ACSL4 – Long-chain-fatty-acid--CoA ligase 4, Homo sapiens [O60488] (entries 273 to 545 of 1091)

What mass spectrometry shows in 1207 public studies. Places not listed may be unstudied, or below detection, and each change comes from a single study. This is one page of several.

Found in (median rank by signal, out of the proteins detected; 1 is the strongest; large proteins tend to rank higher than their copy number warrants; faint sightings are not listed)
  gingival epithelial cells; #580 of 1100 (1 study)
  aortic endothelial cells; #1400 of 6100 (2 studies, 1000 to 1700)
  SEM cells; #1600 of 8100 (1 study)
  SK-MEL-239 cells; #1200 of 4700 (1 study)
  myocardium; #1400 of 6000 (1 study)
  MOLM-13 cells; #1200 of 4800 (4 studies, 760 to 1900)
  ovarian clear cell carcinoma cells; #1400 of 6100 (1 study)
  tumor-associated macrophages; #1200 of 4700 (2 studies, 580 to 1800)
  BT-549 cells; #1400 of 5900 (4 studies, 660 to 2500)
  HPNE cells; #1200 of 4900 (1 study)
  NUGC-4 cells; #860 of 2300 (1 study)
  HUVEC; #1400 of 6300 (6 studies, 980 to 2200)
  Mono-Mac-6 cells; #1400 of 6000 (1 study)
  MO3.13 cells; #800 of 2000 (3 studies, 21 to 2000)
  BEAS-2B cells; #1300 of 5200 (2 studies, 790 to 1800)
  MFM223 and MDA-MB-231 cells; #1500 of 6900 (1 study)
  PSN1 cells; #1700 of 8900 (1 study)
  HSMM-C3 cells; #1200 of 4100 (1 study)
  OCI-AML3 cells; #1200 of 4300 (3 studies, 1100 to 1800)
  brown adipocytes; #1000 of 3100 (1 study)
  sputum; #920 of 2600 (1 study)
  pluripotent stem cells; #1400 of 5600 (1 study)
  ovarian tumor; #1600 of 7300 (3 studies, 1100 to 2900)
  neural stem cells; #1700 of 8400 (2 studies, 1000 to 2300)
  NCH82 cells; #930 of 2600 (1 study)
  Caco-2 cells; #1300 of 4900 (6 studies, 660 to 3100)
  ML-2 cells; #1400 of 5800 (1 study)
  brain microvascular endothelial cells; #1300 of 4900 (5 studies, 850 to 1400)
  A431 cells; #1600 of 7900 (3 studies, 930 to 2000)
  induced hepatocytes; #1400 of 5900 (1 study)
  synovial membrane; #1500 of 7000 (1 study)
  H1975 cells; #1000 of 3000 (1 study)
  LS174T cells; #1300 of 4700 (2 studies, 1100 to 1500)
  HFF-1 cells (Homo sapiens with Human betaherpesvirus 5); #1300 of 5100 (1 study)
  PLB-985 cells; #1400 of 5900 (1 study)
  T2 cells; #1300 of 4700 (1 study)
  placental villi; #1100 of 3200 (1 study)
  iPSC-derived endothelial cells; #1500 of 6700 (1 study)
  VM-Cub-1 cells; #920 of 2400 (1 study)
  iPSC-derived neuronal cells; #1600 of 7600 (1 study)
  blastocyst; #1400 of 5800 (1 study)
  MOLT-16 cells; #1100 of 3400 (1 study)
  hCMEC/D3 cells; #1400 of 5500 (2 studies, 1100 to 1700)
  kidney cortex; #1300 of 4600 (2 studies, 1200 to 1400)
  LS180 cells; #2000 of 11000 (1 study)
  HaCaT cells; #1700 of 8400 (3 studies, 1700 to 2700)
  mature monocyte-derived dendritic cells (Homo sapiens with human herpesvirus 1); #1200 of 3800 (1 study)
  SK-N-BE(2) cells; #1500 of 6600 (2 studies, 1400 to 1600)
  gastric cancer cell lines; #1700 of 7500 (1 study)
  uterine fluid; #940 of 2400 (1 study)
  MNT-1 cells; #1500 of 5800 (2 studies, 1000 to 1900)
  TT cells; #1700 of 8100 (1 study)
  platelets; #1100 of 3300 (6 studies, 540 to 1800)
  OVSAHO cells; #1400 of 5000 (1 study)
  Panc-1 cells; #1400 of 5600 (8 studies, middle half 1200 to 1900)
  A431/CCKBR cells; #1100 of 3500 (1 study)
  WM239A cells; #1600 of 7200 (1 study)
  dermal microvascular endothelial cells; #1600 of 6700 (2 studies, 1100 to 2000)
  lung endothelial cells; #1800 of 8500 (1 study)
  kidney endothelial cells; #1800 of 8500 (1 study)
  skin fibroblasts; #1200 of 4100 (9 studies, middle half 970 to 1600)
  HK-2 cells; #1300 of 4600 (2 studies, 480 to 2200)
  OVCAR-3 cells; #1800 of 8700 (2 studies, 1400 to 2300)
  HFE cells; #800 of 1700 (1 study)
  MEG-01 cells; #1700 of 7300 (2 studies, 1400 to 1900)
  astrocytes; #1200 of 4000 (3 studies, 480 to 1700)
  92-1 cells; #1100 of 2900 (1 study)
  MM6 cells; #1500 of 5900 (1 study)
  dermal fibroblasts; #1400 of 5300 (10 studies, middle half 1100 to 2400)
  blood outgrowth endothelial cells; #1800 of 8300 (1 study)
  placental villi (Homo sapiens with Zika virus); #1100 of 3200 (1 study)
  lung adenocarcinoma cells; #1700 of 7100 (2 studies, 940 to 2400)
  circulating osteoprogenitor cells; #1100 of 2900 (1 study)
  BJ fibroblasts; #1000 of 2500 (1 study)
  kidney tubulointerstitium; #1700 of 6800 (1 study)
  2102Ep cells; #1100 of 3200 (1 study)
  iPSC-derived cortical neurons; #1500 of 5500 (2 studies, 820 to 2200)
  LPS141 cells; #1800 of 8200 (1 study)
  urothelial cells (Homo sapiens with BK polyomavirus); #1800 of 7500 (1 study)
  liver endothelial cells; #1900 of 8400 (1 study)
  IMR-90 cells; #1800 of 7500 (1 study)
  HFF-1 cells (Homo sapiens with Monkeypox virus); #1100 of 3000 (1 study)
  MIA PaCa-2 cells; #1500 of 5200 (9 studies, middle half 1300 to 2000)
  SW1463 cells; #1900 of 8600 (1 study)
  MOLT-4 cells; #1500 of 5600 (2 studies, 1000 to 2100)
  HLE-B3 cells; #1400 of 4600 (1 study)
  DU145 cells; #1600 of 6200 (2 studies, 1300 to 1900)
  pancreatic cancer cells; #1600 of 6300 (3 studies, 1400 to 2500)
  CCRF-CEM cells; #1200 of 3600 (1 study)
  HMEC-1 cells; #1200 of 3300 (1 study)
  Huh7 cells (Homo sapiens with Poliovirus); #870 of 1800 (1 study)
  NALM-6 cells; #1900 of 8100 (1 study)
  mesenchymal stem cells; #1400 of 4800 (4 studies, 1200 to 1800)
  N/TERT keratinocytes; #1400 of 4700 (1 study)
  urothelial cells; #1800 of 7500 (1 study)
  neuroepithelial stem cells; #1200 of 3200 (1 study)
  KARPAS-45 cells; #1200 of 3400 (1 study)
  olfactory neuroepithelial cells; #1100 of 2900 (1 study)
  CFPAC-1 cells; #980 of 2200 (2 studies, 880 to 1100)
  Flp-In T-REx 293 cells; #1900 of 8300 (1 study)
  colon organoids; #1600 of 5400 (2 studies, 1000 to 2100)
  U2OS cells; #1700 of 6400 (13 studies, middle half 1100 to 3000)
  colon; #1400 of 4400 (5 studies, 830 to 3000)
  RT-112 cells; #1100 of 2600 (2 studies, 960 to 1200)
  NCI-H1568 cells; #1800 of 7200 (1 study)
  3D bone model; #1200 of 3300 (1 study)
  HCT116 cells; #1600 of 5400 (31 studies, middle half 1300 to 1800)
  bone marrow mesenchymal progenitor cells; #1300 of 3500 (1 study)
  SK-N-BE(2) cells (Homo sapiens with Human alphaherpesvirus 3); #1600 of 5600 (1 study)
  PNT1A cells; #1600 of 5300 (1 study)
  kidney; #1400 of 3900 (5 studies, 240 to 1600)
  HFF cells infected with parasites (Toxoplasma gondii with Homo sapiens); #1400 of 4000 (1 study)
  SUP-T1 cells; #1200 of 3100 (1 study)
  cardiac endothelial cells; #2000 of 8400 (1 study)
  CD4+ CAR-T cells; #1600 of 5100 (1 study)
  EOL-1 cells; #1700 of 5900 (1 study)
  OE33 cells; #1500 of 4600 (2 studies, 1400 to 1500)
  CHLA-266 cells; #1100 of 2700 (1 study)
  NT2-D1 cells; #1500 of 4800 (1 study)
  HT-29 cells; #1900 of 7100 (6 studies, 360 to 2700)
  SiHa cells; #840 of 1400 (1 study)
  germinal vesicle oocytes; #1700 of 6000 (1 study)
  T cells; #1400 of 3900 (6 studies, 760 to 2000)
  foreskin fibroblasts; #1600 of 5100 (2 studies, 910 to 2300)
  HEK293A cells; #1500 of 4400 (1 study)
  P12-ICHIKAWA cells; #1300 of 3300 (1 study)
  dermal lymphatic endothelial cells; #1500 of 4600 (1 study)
  intermediate monocytes; #1400 of 4100 (1 study)
  enteroids; #1800 of 6300 (1 study)
  temporal lobe; #1400 of 3800 (1 study)
  cartilage chondrocytes; #1200 of 3100 (1 study)
  patient-derived tumoroids; #1800 of 6600 (1 study)
  K562 cells; #1900 of 6900 (18 studies, middle half 1500 to 3100)
  bone marrow plasma cells; #1600 of 4900 (2 studies, 1300 to 1900)
  NB1 cells; #2100 of 8300 (2 studies, 1600 to 2500)
  Huh7 cells (Homo sapiens with Zika virus); #970 of 1800 (1 study)
  prefrontal cortex; #2100 of 8500 (1 study)
  Jurkat cells; #1800 of 6500 (14 studies, middle half 1300 to 2100)
  monocytes; #1200 of 2900 (4 studies, 780 to 1700)
  pheochromocytoma cells; #1400 of 3600 (1 study)
  iPSC-derived midbrain dopaminergic neurons; #1900 of 6800 (2 studies, 1300 to 2500)
  chronic lymphocytic leukemia cells; #1500 of 4000 (2 studies, 250 to 2700)
  HPAF-II cells; #1400 of 3800 (2 studies, 1400 to 1500)
  SK-N-SH cells (Homo sapiens with Severe acute respiratory syndrome coronavirus 2); #1600 of 4600 (1 study)
  peripheral blood AML blasts; #1700 of 5500 (1 study)
  HFF-1 cells; #1600 of 4700 (4 studies, 1200 to 2200)
  Kasumi-1 cells; #1600 of 4500 (3 studies, 560 to 1700)
  CD34+ hematopoietic stem/progenitor cells; #1900 of 7000 (1 study)
  thoracic aorta; #1900 of 6800 (1 study)
  keratinocytes; #1500 of 4100 (6 studies, 1200 to 2500)
  SK-BR-3 cells; #1800 of 5600 (1 study)
  MM.1S cells; #1800 of 5600 (8 studies, middle half 1300 to 2100)
  HaCaT cells (Homo sapiens with Human alphaherpesvirus 1); #1800 of 5800 (1 study)
  peripheral blood leukemia cells; #1800 of 5600 (3 studies, 1600 to 1800)
  skin tumor; #1900 of 6500 (1 study)
  internal thoracic artery endothelial cells; #1300 of 3000 (1 study)
  A549 cells (Homo sapiens with Severe acute respiratory syndrome coronavirus 2); #1500 of 4100 (4 studies, 740 to 2300)
  dentate gyrus; #1700 of 4900 (1 study)
  trophectoderm-like cells; #2200 of 8600 (1 study)
  cardiac microtissue; #1400 of 3300 (1 study)
  T-REx-293 cells; #2000 of 7100 (2 studies, 1900 to 2100)
  monocyte-derived dendritic cells; #1100 of 2100 (1 study)
  blood platelets; #1000 of 1900 (3 studies, 1000 to 1100)
  right atrium; #1700 of 5200 (2 studies, 1600 to 1800)
  2-cell embryo; #1900 of 6100 (1 study)
  Hs 766T cells; #1200 of 2400 (2 studies, 1100 to 1200)
  cerebral organoids; #1800 of 5700 (8 studies, middle half 1200 to 2000)
  A375 cells; #1800 of 5900 (12 studies, middle half 1700 to 2000)
  limbal epithelial stem cells; #1500 of 4100 (1 study)
  HSB-2 cells; #1400 of 3300 (1 study)
  QH cells; #1400 of 3500 (1 study)
  Hs 578T cells; #1800 of 5600 (2 studies, 1100 to 2500)
  PC-3 and PC-3M cells; #1200 of 2600 (1 study)
  NCI-H292 cells; #1900 of 6000 (1 study)
  colorectal cancer organoids; #1900 of 6200 (3 studies, 1300 to 2000)
  MelJuSo cells; #1700 of 5000 (2 studies, 1500 to 1900)
  liver metastasis; #2000 of 7000 (1 study)
  urothelial tumor cells; #1500 of 3700 (1 study)
  kidney tubules; #1700 of 5000 (1 study)
  blood neutrophils; #1500 of 3900 (8 studies, middle half 1100 to 1700)
  amniotic fluid cells; #1100 of 2200 (2 studies, 1100 to 1200)
  DAOY cells; #1900 of 5900 (2 studies, 1300 to 2500)
  heart left ventricle; #2000 of 6800 (2 studies, 1300 to 2700)
  1321N1 cells; #2500 of 11000 (1 study)
  A549 cells; #1900 of 6300 (26 studies, middle half 1200 to 2600)
  metastatic pancreatic ductal adenocarcinoma tumor; #2000 of 7000 (1 study)
  WI-38 cells; #1200 of 2500 (1 study)
  OMM2.5 cells; #1400 of 3400 (1 study)
  telencephalic organoids; #1900 of 5900 (1 study)
  liver; #1700 of 4900 (15 studies, middle half 1100 to 2200)
  intestinal epithelial cell monolayers; #1800 of 5500 (1 study)
  podocytes; #1300 of 2900 (1 study)
  T-ALL cells; #2200 of 7500 (1 study)
  prostate cancer cells; #2300 of 8400 (2 studies, 1100 to 3400)
  OV81.2 cells; #2100 of 7200 (1 study)
  HPAC cells; #1600 of 4300 (2 studies)
  jejunal enteroids; #2100 of 6700 (1 study)
  NCI-H2030 cells; #2000 of 6500 (2 studies, 1900 to 2100)
  KG-1a cells; #1900 of 6000 (1 study)
  peripheral blood mononuclear cells; #2000 of 6100 (4 studies, 1000 to 2500)
  SGBS preadipocytes; #1300 of 2600 (1 study)
  HEL cells; #1900 of 5500 (1 study)
  breast cell lines; #1200 of 2300 (1 study)
  LM3 cells; #1800 of 5300 (1 study)
  pancreatic tumor epithelium; #1400 of 3200 (1 study)
  A549 cells (Homo sapiens with Influenza A virus); #2100 of 7100 (4 studies, 1400 to 3300)
  urothelial tumoroids; #1600 of 3800 (1 study)
  trophoblast stem cells; #1700 of 4400 (1 study)
  BxPC-3 cells; #1500 of 3300 (3 studies, 1300 to 1500)
  left atrium; #1900 of 5300 (1 study)
  ECRF24 cells; #1500 of 3300 (1 study)
  cancer cell lines; #2100 of 6900 (2 studies, 1200 to 3000)
  MEL202 R625G-DEG cells; #2300 of 7900 (1 study)
  RH36 cells; #1700 of 4300 (1 study)
  parietal cortex; #1600 of 3700 (1 study)
  pancreatic tumor; #2300 of 8200 (2 studies, 1800 to 2900)
  white matter; #2200 of 6900 (1 study)
  breast; #2000 of 5900 (3 studies, 1800 to 3800)
  cardiac fibroblasts; #1600 of 3900 (1 study)
  Capan-2 cells; #1300 of 2400 (3 studies, 1300 to 1800)
  SD-1 cells; #2000 of 5700 (1 study)
  NUGC cells; #1300 of 2200 (1 study)
  SW1990 cells; #2200 of 7000 (1 study)
  BT40 cells; #1800 of 4600 (1 study)
  SCC61 cells; #1500 of 3300 (1 study)
  PEER cells; #1600 of 3400 (1 study)
  CD8+ T cell clones; #1400 of 2800 (1 study)
  iPSC-derived astrocytes; #2200 of 6800 (4 studies, 620 to 4000)
  MD55A3 cells; #2400 of 7700 (1 study)
  BT-474 cells; #2000 of 5600 (3 studies, 1500 to 3200)
  HAP1 cells; #2300 of 7000 (12 studies, middle half 2100 to 3000)
  IGROV1 cells; #2000 of 5200 (1 study)
  PANC-1 and stellate cell co-culture; #1300 of 2200 (1 study)
  RD cells; #2400 of 7700 (2 studies, 2200 to 2600)
  coronary artery endothelial cells; #1700 of 3900 (4 studies, 1300 to 2100)
  mesangial cells; #2300 of 6800 (1 study)
  AGS cells; #2000 of 5300 (3 studies, 1900 to 2100)
  Caki-2 cells; #1600 of 3300 (1 study)
  A375R cells; #2100 of 5600 (1 study)
  endothelial colony forming cells; #2500 of 8300 (1 study)
  ALL-SIL cells; #1600 of 3300 (1 study)
  786-O cells; #1300 of 2200 (1 study)
  lung; #1600 of 3400 (7 studies, 800 to 2100)
  MDA-MB-468 cells; #2100 of 5600 (5 studies, 1400 to 3200)
  right atrial appendage; #1800 of 3900 (1 study)
  HEK293T cells; #2100 of 5600 (37 studies, middle half 1800 to 2600)
  HPB-ALL cells; #1600 of 3200 (1 study)
  subcutaneous adipose tissue; #2000 of 4800 (2 studies, 1800 to 2200)
  placenta; #1400 of 2500 (1 study)
  sonicate fluid; #1500 of 2700 (1 study)
  UPMM2 cells; #1600 of 3000 (1 study)
  H1792 cells; #1500 of 2900 (1 study)
  myoblasts (Homo sapiens with Zika virus); #1600 of 3300 (1 study)
  H4 neuroglioma cells; #1700 of 3500 (1 study)
  left ventricle; #2000 of 4700 (4 studies, 1300 to 2800)
  myoblasts; #1700 of 3400 (1 study)
  colorectal tumor; #2100 of 5100 (4 studies, 1300 to 2600)
  pancreatic cancer cell lines; #1700 of 3500 (1 study)
  SW48 cells; #1700 of 3400 (1 study)
  neutrophils; #1600 of 3100 (4 studies, 1000 to 1900)
  iPSC-derived cardiomyocytes; #2300 of 6400 (4 studies, 2000 to 2800)
  pancreatic duct-like organoids; #2100 of 5000 (2 studies, 1600 to 2500)
  activated CD4+ T cells; #1700 of 3400 (1 study)
  A2780 cells; #2500 of 7300 (3 studies, 1900 to 2800)
  HEK293 cells; #2300 of 6000 (44 studies, middle half 1700 to 2600)
  Ishikawa cells; #2200 of 5400 (2 studies, 1800 to 2600)
  HEK293 Flp-In cells; #2700 of 8400 (1 study)
  SH-SY5Y cells; #2600 of 7500 (11 studies, middle half 2300 to 2800)
  UPMM3 cells; #1700 of 3200 (1 study)
  stem cell-derived cardiomyocyte aggregates; #1900 of 4000 (1 study)
  451Lu cells; #1900 of 4000 (1 study)
  leukemic stem/progenitor cells; #2700 of 7800 (1 study)
  cerebral cortex; #2400 of 6200 (2 studies, 2300 to 2400)